ARHGAP17 – Rho GTPase activating protein 17, Sus scrofa [A0A286ZZA8]

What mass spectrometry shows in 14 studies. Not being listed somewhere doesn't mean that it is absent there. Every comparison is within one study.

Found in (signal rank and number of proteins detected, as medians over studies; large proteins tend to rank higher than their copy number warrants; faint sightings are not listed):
jejunum | no. 490 of 1300 (1 study)
lung | no. 1600 of 6100 (1 study)
lung | no. 1500 of 4600 (1 study)
pituitary gland | no. 2100 of 6400 (1 study)
lung lower lobe | no. 1600 of 3200 (1 study)
jejunum | no. 1700 of 3500 (1 study)
pancreatic ductal organoids | no. 2800 of 8300 (1 study)
lung upper lobe | no. 1700 of 2900 (1 study)
proximal colon | no. 1900 of 3500 (1 study)
skeletal muscle | no. 2100 of 3000 (1 study)
distal colon | no. 2100 of 3200 (1 study)
pancreas | no. 3200 of 6500 (2 studies, 2900 to 3500)
endometrium | no. 2900 of 5100 (1 study)
duodenum | no. 2400 of 3500 (1 study)
anterior pituitary cells | no. 3400 of 6400 (1 study)
liver | no. 3500 of 5600 (1 study)

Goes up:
6 months vs 0 months old, small-body Lijiang pigs, in longissimus dorsi muscle of small-body Lijiang pigs: 1.6-fold (n=3)